# Drosophila melanogaster EG:171D11.2 LD18126p [Q8SWW9]

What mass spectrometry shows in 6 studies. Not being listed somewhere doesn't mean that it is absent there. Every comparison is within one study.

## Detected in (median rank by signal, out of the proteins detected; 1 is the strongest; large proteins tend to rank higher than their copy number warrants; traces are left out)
flight muscle — #1300 of 2200 (1 study)
head — #3400 of 5800 (2 studies, 3300 to 3400)
testis — #3500 of 5700 (1 study)
prepupa — #4600 of 6900 (1 study)

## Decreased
salm knockdown vs wild type, in indirect flight muscles of adult Drosophila melanogaster: 4.5-fold (n=2)